Title: Aurkine 18 versus vehicle in human EGI-1 cholangiocarcinoma cells at 3 h

Aurkine 18 is a newly synthesised platinum compound designed to produce double-strand DNA breaks and oxidative stress in cancer cells, unlike cisplatin, which mainly activates DNA repair pathways. Human EGI-1 extrahepatic cholangiocarcinoma cells were exposed to Aurkine 18 or to its DMF solvent alone for 3 h, and whole-cell proteins were compared.

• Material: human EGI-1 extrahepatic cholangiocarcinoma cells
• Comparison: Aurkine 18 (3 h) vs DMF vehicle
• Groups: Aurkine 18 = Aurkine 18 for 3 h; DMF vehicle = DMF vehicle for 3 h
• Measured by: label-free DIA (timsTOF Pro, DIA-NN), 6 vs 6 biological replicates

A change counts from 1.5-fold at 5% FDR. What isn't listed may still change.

Of 5801 proteins tested, 5 were higher and none lower in “Aurkine 18” than in “DMF vehicle”.

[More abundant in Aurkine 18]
• HMOX1, Heme oxygenase 1  2.8×, 6/6 agree
• MCL1, Induced myeloid leukemia cell differentiation protein Mcl-1  2.3×, 6/6 agree
• MRFAP1, MORF4 family-associated protein 1  1.7×, 6/6 agree
• CCND1, G1/S-specific cyclin-D1  1.7×, 6/6 agree
• HSPA1A/HSPA1B, Heat shock 70 kDa protein 1A  1.7×, 6/6 agree

The proteins that rise form a stress-response set: heme oxygenase 1, induced by oxidative stress, the inducible heat shock protein HSP70, and the rapidly turned-over survival protein MCL1, along with cyclin D1. The same shift appears partly with the related compound Aurkine 16 but not with cisplatin, consistent with the distinct oxidative mechanism attributed to these drugs.